A0A0K8R3E7, Putative myosin essential light chain ef-hand protein superfamily, Ixodes ricinus

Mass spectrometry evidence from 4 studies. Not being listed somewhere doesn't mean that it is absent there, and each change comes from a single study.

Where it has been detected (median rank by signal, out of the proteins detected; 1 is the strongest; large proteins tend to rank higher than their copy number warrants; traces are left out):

- eggs: no. 46 of 210 (1 study)
- midgut: no. 300 of 930 (2 studies, 250 to 340)

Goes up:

- two days of feeding vs unfed [midgut of Ixodes ricinus nymphs]: 2.2-fold (n=3)
- fully fed vs unfed [midgut of Ixodes ricinus nymphs]: 6.3-fold (n=3)
- 4 days after detachment vs unfed [midgut of adult female Ixodes ricinus ticks]: 6.5-fold (n=3)
- 6 days after detachment vs unfed [midgut of adult female Ixodes ricinus ticks]: 3.5-fold (n=3)
- 11 days after detachment vs unfed [midgut of adult female Ixodes ricinus ticks]: 6-fold (n=3)

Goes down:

- 1 day of feeding vs unfed [midgut of adult female Ixodes ricinus ticks]: 3.2-fold (n=3)